## PA2264 (Gluconate 2-dehydrogenase subunit 3 family protein), Pseudomonas aeruginosa

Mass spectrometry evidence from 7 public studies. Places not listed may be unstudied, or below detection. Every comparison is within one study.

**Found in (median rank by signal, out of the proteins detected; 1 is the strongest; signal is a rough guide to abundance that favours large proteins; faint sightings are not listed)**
- cultured cells	#1600 of 3300 (5 studies, 1400 to 2500)
- cultured cells (Pseudomonas aeruginosa with Pseudomonas phage phiKZ)	#1700 of 3300 (1 study)

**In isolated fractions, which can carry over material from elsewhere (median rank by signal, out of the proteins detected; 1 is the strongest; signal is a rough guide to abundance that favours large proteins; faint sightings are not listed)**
- cultured cells, soluble fraction	#540 of 2200 (1 study)
- cultured cells, extracellular vesicles	#500 of 1800 (1 study)